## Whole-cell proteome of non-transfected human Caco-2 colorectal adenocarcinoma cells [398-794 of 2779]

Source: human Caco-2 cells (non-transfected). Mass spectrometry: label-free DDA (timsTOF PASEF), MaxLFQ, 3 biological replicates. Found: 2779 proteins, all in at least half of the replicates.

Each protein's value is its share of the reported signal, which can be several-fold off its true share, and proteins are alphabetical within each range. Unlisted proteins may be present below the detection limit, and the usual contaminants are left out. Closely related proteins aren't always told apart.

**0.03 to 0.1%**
ABCE1 [P61221]
ACAA1 [P09110]
ACACA [Q13085]
ACADM [P11310]
ACADSB [P45954]
ACO2 [Q99798]
ACOT13 [Q9NPJ3]
ACSL3 [O95573]
ACTR3 [P61158]
ADAR [P55265]
ADD1 [P35611]
ADH5 [P11766]
ADSL [P30566]
ADSS2 [P30520]
AGMAT [Q9BSE5]
AGPS [O00116]
AIMP1 [Q12904]
AIMP2 [Q13155]
ALDH1B1 [P30837]
ALDH2 [P05091]
ANXA11 [P50995]
APEH [P13798]
APOE [P02649]
APRT [P07741]
ARF6 [P62330]
ARFGAP1 [Q8N6T3]
ARHGAP1 [Q07960]
ARHGDIA [P52565]
ARID3A [Q99856]
ARPC1A [Q92747]
ARPC1B [O15143]
ARPC3 [O15145]
ARPC5 [O15511]
ATP1B1 [P05026]
ATP5F1C [P36542]
ATP5MG [O75964]
ATP6V1D [Q9Y5K8]
ATP6V1G1 [O75348]
BCCIP [Q9P287]
BCLAF1 [Q9NYF8]
BLVRA [P53004]
BRIX1 [Q8TDN6]
BTF3L4 [Q96K17]
CALD1 [Q05682]
CALU [O43852]
CAP1 [Q01518]
CAPN1 [P07384]
CAPNS1 [P04632]
CAPZB [P47756]
CBX3 [Q13185]
CDC42 [P60953]
CDC42BPB [Q9Y5S2]
CDH1 [P12830]
CDK5RAP1 [Q96SZ6]
CDK6 [Q00534]
CFDP1 [Q9UEE9]
CHD4 [Q14839]
CKAP5 [Q14008]
CLIC1 [O00299]
CLIP2 [Q9UDT6]
CNN2 [Q99439]
COPB1 [P53618]
COPZ1 [P61923]
CORO1B [Q9BR76]
CORO1C [Q9ULV4]
CPSF6 [Q16630]
CSNK2A1/CSNK2A3 [P68400]
CTNNB1 [P35222]
CTSC [P53634]
CTSD [P07339]
CUL4A [Q13619]
CUL5 [Q93034]
CWC15 [Q9P013]
CYB5B [O43169]
CYC1 [P08574]
DARS1 [P14868]
DDB1 [Q16531]
DDOST [P39656]
DDX1 [Q92499]
DDX17 [Q92841]
DDX18 [Q9NVP1]
DDX39B [Q13838]
DDX47 [Q9H0S4]
DENR [O43583]
DFFA [O00273]
DHTKD1 [Q96HY7]
DHX15 [O43143]
DHX29 [Q7Z478]
DLD [P09622]
DNAJA1 [P31689]
DNAJC9 [Q8WXX5]
DNM1L [O00429]
DNPEP [Q9ULA0]
DPP3 [Q9NY33]
DPP4 [P27487]
DSP [P15924]
DUT [P33316]
EDF1 [O60869]
EFTUD2 [Q15029]
EHD1 [Q9H4M9]
EIF1AX/EIF1AY [P47813]
EIF2S2 [P20042]
EIF3A [Q14152]
EIF3B [P55884]
EIF3D [O15371]
EIF3E [P60228]
EIF3H [O15372]
EIF3I [Q13347]
EIF3L [Q9Y262]
EIF4A2 [Q14240]
EIF4A3 [P38919]
EIF4E [P06730]
EIF5 [P55010]
EIF5A/EIF5AL1/EIF5A2 [P63241]
EIF5B [O60841]
EIF6 [P56537]
ELAVL1 [Q15717]
ENOPH1 [Q9UHY7]
EPHX1 [P07099]
EPRS1 [P07814]
ERH [P84090]
ERO1A [Q96HE7]
ERP29 [P30040]
ETF1 [P62495]
FAM151A [Q8WW52]
FARSB [Q9NSD9]
FBL [P22087]
FEN1 [P39748]
FLNA [P21333]
G3BP2 [Q9UN86]
G6PD [P11413]
GART [P22102]
GCN1 [Q92616]
GFPT1 [Q06210]
GGH [Q92820]
GLB1 [P16278]
GLG1 [Q92896]
GLRX3 [O76003]
GLS [O94925]
GMPS [P49915]
GPD2 [P43304]
GSN [P06396]
GSTO1 [P78417]
H1-0 [P07305]
H1-10 [Q92522]
HDAC2 [Q92769]
HDGF [P51858]
HDHD5 [Q9BXW7]
HIBADH [P31937]
HLA-A/HLA-H [P04439]
HM13 [Q8TCT9]
HMCES [Q96FZ2]
HMGCS1 [Q01581]
HNRNPA0 [Q13151]
HNRNPDL [O14979]
HNRNPLL [Q8WVV9]
HNRNPM [P52272]
HNRNPUL1 [Q9BUJ2]
IDI1 [Q13907]
ILF2 [Q12905]
IPO7 [O95373]
KDM1A [O60341]
KIF5B [P33176]
LARP1 [Q6PKG0]
LASP1 [Q14847]
LBR [Q14739]
LGALS3 [P17931]
LIN7C [Q9NUP9]
LMNB1 [P20700]
LRRC47 [Q8N1G4]
LSM4 [Q9Y4Z0]
LUC7L3 [O95232]
MAP4 [P27816]
MARCKS [P29966]
MCAT [Q8IVS2]
MCM4 [P33991]
MCM5 [P33992]
MEMO1 [Q9Y316]
MGMT [P16455]
MPST [P25325]
MRE11 [P49959]
MT-CO2 [P00403]
MTAP [Q13126]
MTCH2 [Q9Y6C9]
MTREX [P42285]
MYH14 [Q7Z406]
MYL12A/MYL12B [P19105]
MYO1C [O00159]
MYO1D [O94832]
MYO6 [Q9UM54]
MYOF [Q9NZM1]
NAA15 [Q9BXJ9]
NAPA [P54920]
NARS1 [O43776]
NCLN [Q969V3]
NDUFB9 [Q9Y6M9]
NDUFS2 [O75306]
NEDD8 [Q15843]
NHERF1 [O14745]
NOP56 [O00567]
NPM3 [O75607]
NSUN2 [Q08J23]
NT5C2 [P49902]
NT5DC1 [Q5TFE4]
NUDT5 [Q9UKK9]
OCIAD1 [Q9NX40]
OCLN [Q16625]
OSBP [P22059]
PACSIN2 [Q9UNF0]
PAFAH1B3 [Q15102]
PAPSS1 [O43252]
PCBP2 [Q15366]
PCMT1 [P22061]
PCYOX1 [Q9UHG3]
PDCD5 [O14737]
PDCD6IP [Q8WUM4]
PDHX [O00330]
PDLIM1 [O00151]
PDLIM5 [Q96HC4]
PDXDC1 [Q6P996]
PGAM1 [P18669]
PHGDH [O43175]
PIGS [Q96S52]
PKP2 [Q99959]
PNO1 [Q9NRX1]
POLDIP2 [Q9Y2S7]
PON2 [Q15165]
POR [P16435]
PPA1 [Q15181]
PPL [O60437]
PPM1G [O15355]
PPP1CA [P62136]
PPP1CB [P62140]
PPP1CC [P36873]
PPP2CA/PPP2CB [P67775]
PRDX3 [P30048]
PRDX5 [P30044]
PREP [P48147]
PRKDC [P78527]
PRMT1 [Q99873]
PRP4K [Q13523]
PSMA2 [P25787]
PSMA3 [P25788]
PSMA4 [P25789]
PSMB2 [P49721]
PSMC5 [P62195]
PSMD1 [Q99460]
PSMD11 [O00231]
PSMD12 [O00232]
PSMG1 [O95456]
PSMG2 [Q969U7]
PTBP1 [P26599]
PTER [Q96BW5]
PTMA [P06454]
PTRH2 [Q9Y3E5]
PYGB [P11216]
PYGL [P06737]
QARS1 [P47897]
RAB1B [Q9H0U4]
RAB2A/RAB2B [P61019]
RAB5C [P51148]
RAB7A [P51149]
RAC1 [P63000]
RAD50 [Q92878]
RALB [P11234]
RALY [Q9UKM9]
RANBP1 [P43487]
RARS1 [P54136]
RBBP7 [Q16576]
RBM12 [Q9NTZ6]
RBM14 [Q96PK6]
RBX1 [P62877]
RCC2 [Q9P258]
RPA1 [P27694]
RPA3 [P35244]
RPL13A [P40429]
RPL14 [P50914]
RPL18A [Q02543]
RPL35A [P18077]
RPL36 [Q9Y3U8]
RPLP2 [P05387]
RPP30 [P78346]
RPS11 [P62280]
RPS17 [P08708]
RPS24 [P62847]
RPS29 [P62273]
RPS6KA3 [P51812]
RPS7 [P62081]
RRP12 [Q5JTH9]
RTN3 [O95197]
RTN4 [Q9NQC3]
SBDS [Q9Y3A5]
SEC11A [P67812]
SEC23B [Q15437]
SEPTIN2 [Q15019]
SET [Q01105]
SF1 [Q15637]
SF3B3 [Q15393]
SFN [P31947]
SLC25A1 [P53007]
SLC7A5 [Q01650]
SLIRP [Q9GZT3]
SMARCA4 [P51532]
SNRPB/SNRPN [P14678]
SNU13 [P55769]
SNX2 [O60749]
SNX5 [Q9Y5X3]
SNX6 [Q9UNH7]
SORD [Q00796]
SPINT2 [O43291]
SRP68 [Q9UHB9]
SRRT [Q9BXP5]
ST13/ST13P5/ST13P4 [P50502]
STAM2 [O75886]
STARD9 [Q9P2P6]
STAT1 [P42224]
STK24 [Q9Y6E0]
STRAP [Q9Y3F4]
STT3B [Q8TCJ2]
SUGT1 [Q9Y2Z0]
SUPT16H [Q9Y5B9]
SURF4 [O15260]
SYNCRIP [O60506]
TAF15 [Q92804]
TALDO1 [P37837]
TCEA1 [P23193]
TECR [Q9NZ01]
TES [Q9UGI8]
TFAM [Q00059]
TIMM50 [Q3ZCQ8]
TM9SF4 [Q92544]
TMEM43 [Q9BTV4]
TOP2A [P11388]
TPD52L2 [O43399]
TPI1 [P60174]
TPM2 [P07951]
TPP1 [O14773]
TPT1 [P13693]
TTLL12 [Q14166]
TWF2 [Q6IBS0]
TXLNA [P40222]
TXN [P10599]
UBE2M [P61081]
UCHL3 [P15374]
UGGT1 [Q9NYU2]
UPF1 [Q92900]
UQCRC2 [P22695]
USO1 [O60763]
USP5 [P45974]
VAPA [Q9P0L0]
VCL [P18206]
VDAC3 [Q9Y277]
VPS13C [Q709C8]
VPS25 [Q9BRG1]
VPS26A [O75436]
VPS35 [Q96QK1]
VPS4B [O75351]
WARS1 [P23381]
YTHDF1 [Q9BYJ9]
YWHAG [P61981]
YWHAQ [P27348]
ZC3H15 [Q8WU90]
ZNF142 [P52746]

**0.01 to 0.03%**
AATF [Q9NY61]
API5 [Q9BZZ5]
ARAP1 [Q96P48]
CCNB1 [P14635]
CELF1 [Q92879]
CIRBP [Q14011]
CS [O75390]
CTR9 [Q6PD62]
DDX46 [Q7L014]
EIF2A [Q9BY44]
FSCN1 [Q16658]
GLDC [P23378]
IPO5 [O00410]
ITPA [Q9BY32]
KIAA1217 [Q5T5P2]
LAMC1 [P11047]
LARS1 [Q9P2J5]
MYH10 [P35580]
MYO1B [O43795]
PARD6B [Q9BYG5]
PIP4K2C [Q8TBX8]
RBBP4 [Q09028]
RBM4/RBM4B [Q9BWF3]
RPL12 [P30050]
SMS [P52788]
SUCLA2 [Q9P2R7]
TCERG1 [O14776]
TMED10 [P49755]
TMSB10 [P63313]
TOMM34 [Q15785]
TUBA1C [Q9BQE3]
U2AF1 [Q01081]
UBA2 [Q9UBT2]
XPO5 [Q9HAV4]